Oryza sativa Os04g0683700, 4-coumarate--CoA ligase

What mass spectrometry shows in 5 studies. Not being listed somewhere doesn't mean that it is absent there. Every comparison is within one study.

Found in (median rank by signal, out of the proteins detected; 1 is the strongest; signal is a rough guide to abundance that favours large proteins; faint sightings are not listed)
• seedling | rank 380 of 4200 (1 study)
• seed | rank 750 of 6000 (1 study)
• leaf | rank 1000 of 7700 (4 studies, 110 to 3200)

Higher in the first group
• 150 mM NaCl (12 h) vs untreated, in leaves of two-week-old hydroponically grown rice plants: 3.3-fold (n=3)

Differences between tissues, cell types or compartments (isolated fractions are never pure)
• seed vs leaf, in Oryza sativa: 4.4-fold lower (n=3)